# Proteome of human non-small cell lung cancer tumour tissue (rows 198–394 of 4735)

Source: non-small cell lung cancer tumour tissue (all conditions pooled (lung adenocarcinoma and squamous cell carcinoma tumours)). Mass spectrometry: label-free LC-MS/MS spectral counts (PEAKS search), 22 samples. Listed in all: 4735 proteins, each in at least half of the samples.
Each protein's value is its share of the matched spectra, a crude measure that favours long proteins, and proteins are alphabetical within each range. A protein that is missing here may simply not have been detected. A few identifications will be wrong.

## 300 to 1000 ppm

| gene | protein |
| --- | --- |
| A1BG | Alpha-1B-glycoprotein |
| ACAA2 | 3-ketoacyl-CoA thiolase, mitochondrial |
| ACADVL | Very long-chain specific acyl-CoA dehydrogenase, mitochondrial |
| ACLY | ATP-citrate synthase |
| ACO1 | Cytoplasmic aconitate hydratase |
| ACTR2 | Actin-related protein 2 |
| ADAR | Double-stranded RNA-specific adenosine deaminase |
| ADH1B | All-trans-retinol dehydrogenase [NAD(+)] ADH1B |
| AGRN | Agrin |
| AHNAK2 | Protein AHNAK2 |
| AKR1A1 | Aldo-keto reductase family 1 member A1 |
| ALDH18A1 | Delta-1-pyrroline-5-carboxylate synthase |
| ALDH2 | Aldehyde dehydrogenase, mitochondrial |
| ALDH9A1 | 4-trimethylaminobutyraldehyde dehydrogenase |
| ALDOC | Fructose-bisphosphate aldolase C |
| ANXA4 | Annexin A4 |
| AOC3 | Amine oxidase [copper-containing] 3 |
| AP1B1 | AP-1 complex subunit beta-1 |
| AP2A1 | AP-2 complex subunit alpha-1 |
| ARHGAP1 | Rho GTPase-activating protein 1 |
| ARHGDIB | Rho GDP-dissociation inhibitor 2 |
| ARPC1B | Actin-related protein 2/3 complex subunit 1B |
| ARPC2 | Actin-related protein 2/3 complex subunit 2 |
| BLVRB | Flavin reductase (NADPH) |
| C5 | Complement C5 |
| CAD | Multifunctional protein CAD |
| CALD1 | Caldesmon |
| CALM1/CALM2/CALM3 | Calmodulin-1 |
| CANX | Calnexin |
| CAPG | Macrophage-capping protein |
| CAPNS1 | Calpain small subunit 1 |
| CAT | Catalase |
| CCT3 | T-complex protein 1 subunit gamma |
| CCT4 | T-complex protein 1 subunit delta |
| CCT6A | T-complex protein 1 subunit zeta |
| CCT7 | T-complex protein 1 subunit eta |
| CD163 | Scavenger receptor cysteine-rich type 1 protein M130 |
| CES1 | Liver carboxylesterase 1 |
| CFB | Complement factor B |
| CHD4 | Chromodomain-helicase-DNA-binding protein 4 |
| CLIC1 | Chloride intracellular channel protein 1 |
| COL6A1 | Collagen alpha-1(VI) chain |
| CSE1L | Exportin-2 |
| CTNNB1 | Catenin beta-1 |
| CTNND1 | Catenin delta-1 |
| CTSB | Cathepsin B |
| CYB5R3 | NADH-cytochrome b5 reductase 3 |
| CYFIP1 | Cytoplasmic FMR1-interacting protein 1 |
| DARS1 | Aspartate--tRNA ligase, cytoplasmic |
| DDB1 | DNA damage-binding protein 1 |
| DDX1 | ATP-dependent RNA helicase DDX1 |
| DDX39B | Spliceosome RNA helicase DDX39B |
| DNM1L | Dynamin-1-like protein |
| DNM2 | Dynamin-2 |
| DYNC1I2 | Cytoplasmic dynein 1 intermediate chain 2 |
| EEA1 | Early endosome antigen 1 |
| EFTUD2 | 116 kDa U5 small nuclear ribonucleoprotein component |
| EHD1 | EH domain-containing protein 1 |
| EHD2 | EH domain-containing protein 2 |
| EIF3A | Eukaryotic translation initiation factor 3 subunit A |
| EPB41L2 | Band 4.1-like protein 2 |
| EPPK1 | Epiplakin |
| ERAP1 | Endoplasmic reticulum aminopeptidase 1 |
| ERO1A | ERO1-like protein alpha |
| EZR | Ezrin |
| F2 | Prothrombin |
| FBLN2 | Fibulin-2 |
| FBN1 | Fibrillin-1 |
| FERMT3 | Fermitin family homolog 3 |
| FLII | Protein flightless-1 homolog |
| FLNC | Filamin-C |
| FSCN1 | Fascin |
| G6PD | Glucose-6-phosphate 1-dehydrogenase |
| GART | Trifunctional purine biosynthetic protein adenosine-3 |
| GFPT1 | Glutamine--fructose-6-phosphate aminotransferase [isomerizing] 1 |
| GLG1 | Golgi apparatus protein 1 |
| GLUD1 | Glutamate dehydrogenase 1, mitochondrial |
| GNAI2 | Guanine nucleotide-binding protein G(i) subunit alpha-2 |
| GPD2 | Glycerol-3-phosphate dehydrogenase, mitochondrial |
| GSR | Glutathione reductase, mitochondrial |
| HADHB | Trifunctional enzyme subunit beta, mitochondrial |
| HDGF | Hepatoma-derived growth factor |
| HK1 | Hexokinase-1 |
| HMGB1 | High mobility group protein B1 |
| HNRNPA1 | Heterogeneous nuclear ribonucleoprotein A1 |
| HNRNPA2B1 | Heterogeneous nuclear ribonucleoproteins A2/B1 |
| HNRNPH1 | Heterogeneous nuclear ribonucleoprotein H |
| HNRNPU | Heterogeneous nuclear ribonucleoprotein U |
| HNRNPUL2 | Heterogeneous nuclear ribonucleoprotein U-like protein 2 |
| HSD17B10 | 3-hydroxyacyl-CoA dehydrogenase type-2 |
| HSD17B4 | Peroxisomal multifunctional enzyme type 2 |
| HSPB1 | Heat shock protein beta-1 |
| HSPH1 | Heat shock protein 105 kDa |
| IARS1 | Isoleucine--tRNA ligase, cytoplasmic |
| IARS2 | Isoleucine--tRNA ligase, mitochondrial |
| IDH1 | Isocitrate dehydrogenase [NADP] cytoplasmic |
| IDH2 | Isocitrate dehydrogenase [NADP], mitochondrial |
| IGHG3 | Immunoglobulin heavy constant gamma 3 |
| IGHM | Immunoglobulin heavy constant mu |
| ILF2 | Interleukin enhancer-binding factor 2 |
| IMMT | MICOS complex subunit MIC60 |
| ITGAV | Integrin alpha-V |
| ITGB1 | Integrin beta-1 |
| ITIH1 | Inter-alpha-trypsin inhibitor heavy chain H1 |
| ITIH4 | Inter-alpha-trypsin inhibitor heavy chain H4 |
| KHSRP | Far upstream element-binding protein 2 |
| KIF5B | Kinesin-1 heavy chain |
| KRT10 | Keratin, type I cytoskeletal 10 |
| LAMC1 | Laminin subunit gamma-1 |
| LARS1 | Leucine--tRNA ligase, cytoplasmic |
| LGALS1 | Galectin-1 |
| LMAN1 | Protein ERGIC-53 |
| LMNB1 | Lamin-B1 |
| LMNB2 | Lamin-B2 |
| MAP4 | Microtubule-associated protein 4 |
| MAPK1 | Mitogen-activated protein kinase 1 |
| MATR3 | Matrin-3 |
| MDH2 | Malate dehydrogenase, mitochondrial |
| MPO | Myeloperoxidase |
| MTHFD1 | C-1-tetrahydrofolate synthase, cytoplasmic |
| NCL | Nucleolin |
| NDRG1 | Protein NDRG1 |
| NDUFS1 | NADH-ubiquinone oxidoreductase 75 kDa subunit, mitochondrial |
| NNT | NAD(P) transhydrogenase, mitochondrial |
| NPM1 | Nucleophosmin |
| NSF | Vesicle-fusing ATPase |
| PABPC1 | Polyadenylate-binding protein 1 |
| PALLD | Palladin |
| PCBP1 | Poly(rC)-binding protein 1 |
| PDIA6 | Protein disulfide-isomerase A6 |
| PDLIM1 | PDZ and LIM domain protein 1 |
| PFKL | ATP-dependent 6-phosphofructokinase, liver type |
| PGAM1 | Phosphoglycerate mutase 1 |
| PGD | 6-phosphogluconate dehydrogenase, decarboxylating |
| PGM1 | Phosphoglucomutase-1 |
| PGM2 | Phosphopentomutase |
| PHB1 | Prohibitin 1 |
| PLG | Plasminogen |
| PLXNB2 | Plexin-B2 |
| PNP | Purine nucleoside phosphorylase |
| PPA1 | Inorganic pyrophosphatase |
| PPIB | Peptidyl-prolyl cis-trans isomerase B |
| PPP2R1A | Serine/threonine-protein phosphatase 2A 65 kDa regulatory subunit A alpha isoform |
| PRDX1 | Peroxiredoxin-1 |
| PRDX2 | Peroxiredoxin-2 |
| PSME1 | Proteasome activator complex subunit 1 |
| PTBP1 | Polypyrimidine tract-binding protein 1 |
| RACK1 | Small ribosomal subunit protein RACK1 |
| RNH1 | Ribonuclease inhibitor |
| RNPEP | Aminopeptidase B |
| RPL4 | Large ribosomal subunit protein uL4 |
| RPLP0 | Large ribosomal subunit protein uL10 |
| RPN2 | Dolichyl-diphosphooligosaccharide--protein glycosyltransferase subunit 2 |
| RPS3 | Small ribosomal subunit protein uS3 |
| RPSA | Small ribosomal subunit protein uS2 |
| RTCB | RNA-splicing ligase RtcB homolog |
| S100A11 | Protein S100-A11 |
| S100A8 | Protein S100-A8 |
| S100A9 | Protein S100-A9 |
| SDHA | Succinate dehydrogenase [ubiquinone] flavoprotein subunit, mitochondrial |
| SEC23A | Protein transport protein Sec23A |
| SEC31A | Protein transport protein Sec31A |
| SELENBP1 | Methanethiol oxidase |
| SERPINB1 | Leukocyte elastase inhibitor |
| SF3B2 | Splicing factor 3B subunit 2 |
| SF3B3 | Splicing factor 3B subunit 3 |
| SQOR | Sulfide:quinone oxidoreductase, mitochondrial |
| SSB | Lupus La protein |
| STAT3 | Signal transducer and activator of transcription 3 |
| SYNCRIP | Heterogeneous nuclear ribonucleoprotein Q |
| TAGLN | Transgelin |
| TAGLN2 | Transgelin-2 |
| TARS1 | Threonine--tRNA ligase 1, cytoplasmic |
| TCP1 | T-complex protein 1 subunit alpha |
| TGFBI | Transforming growth factor-beta-induced protein ig-h3 |
| THBS1 | Thrombospondin-1 |
| TNKS1BP1 | 182 kDa tankyrase-1-binding protein |
| TNS1 | Tensin-1 |
| TPP2 | Tripeptidyl-peptidase 2 |
| TUBB4B | Tubulin beta-4B chain |
| TUFM | Elongation factor Tu, mitochondrial |
| TXN | Thioredoxin |
| TXNDC5 | Thioredoxin domain-containing protein 5 |
| UBA6 | Ubiquitin-like modifier-activating enzyme 6 |
| UBR4 | E3 ubiquitin-protein ligase UBR4 |
| UGDH | UDP-glucose 6-dehydrogenase |
| UGP2 | UTP--glucose-1-phosphate uridylyltransferase |
| UPF1 | Regulator of nonsense transcripts 1 |
| UQCRC1 | Cytochrome b-c1 complex subunit 1, mitochondrial |
| USO1 | General vesicular transport factor p115 |
| USP5 | Ubiquitin carboxyl-terminal hydrolase 5 |
| UTRN | Utrophin |
| VCAN | Versican core protein |
| VDAC2 | Non-selective voltage-gated ion channel VDAC2 |
| VPS13C | Intermembrane lipid transfer protein VPS13C |
| VPS35 | Vacuolar protein sorting-associated protein 35 |
| WARS1 | Tryptophan--tRNA ligase, cytoplasmic |